== Mus musculus Gdpd2, Glycerophosphoinositol inositolphosphodiesterase GDPD2 ==

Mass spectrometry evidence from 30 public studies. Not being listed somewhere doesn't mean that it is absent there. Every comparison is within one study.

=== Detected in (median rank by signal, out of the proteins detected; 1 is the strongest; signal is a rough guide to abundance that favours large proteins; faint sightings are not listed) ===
- spleen — rank 2100 of 7500 (9 studies, middle half 1200 to 2400)
- splenic red pulp macrophages — rank 2400 of 6400 (1 study)
- intestine — rank 3100 of 7600 (3 studies, 1800 to 4300)
- bone marrow — rank 3100 of 7600 (2 studies, 2500 to 3800)
- small intestine epithelium — rank 2800 of 4900 (1 study)
- jejunum — rank 3800 of 7600 (2 studies, 1500 to 6100)
- small intestine — rank 3700 of 6900 (1 study)
- paw skin — rank 3700 of 6900 (2 studies, 3600 to 3800)
- hippocampus — rank 3800 of 6800 (1 study)
- LM3 cells — rank 3600 of 5800 (1 study)
- spinal cord stem cell cultures — rank 3400 of 4900 (1 study)
- kidney glomerulus — rank 4900 of 8800 (1 study)
- femur — rank 4300 of 6200 (1 study)
- cortex — rank 4400 of 6700 (1 study)
- ovary — rank 5200 of 7900 (1 study)
- lung — rank 5800 of 9700 (1 study)
- glomeruli — rank 6400 of 9700 (1 study)

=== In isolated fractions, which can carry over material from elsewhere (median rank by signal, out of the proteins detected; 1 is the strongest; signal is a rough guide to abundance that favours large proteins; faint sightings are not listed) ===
- spleen, integral membranes — rank 600 of 2200 (1 study)

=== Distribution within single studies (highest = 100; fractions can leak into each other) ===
- spleen 100, bone marrow 24, small intestine 7, brain 6

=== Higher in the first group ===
- EpCAM+ colonic epithelial cells sorted from distal colon of C57BL/6 mice | C. rodentium-attached vs non-attached cells, wild-type infection at 6 dpi | 2.1× (n=3)
- small intestinal crypts of young mice | dietary restriction vs ad libitum feeding | 2.1× (n=4)
- spleen of C57BL/6J mice | 4 weeks vs 1 week of age | 2.1× (n=10)

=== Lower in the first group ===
- brain of C57BL/6J mice | 4 weeks vs 1 week of age | 2.4× (n=9)
- EpCAM+ colonic epithelial cells sorted from distal colon of C57BL/6 mice | CRM12 C. rodentium-attached cells (6 dpi) vs uninfected | 1.4× (n=3)
- quiescent primary lung fibroblasts from mice, grown to confluence in culture | 32 °C vs 37 °C, both in 350 mOsm/l medium | 2.1× (n=2)
- back skin of adult mice | imiquimod with vehicle gel vs vehicle gel only | 1.6× (n=6)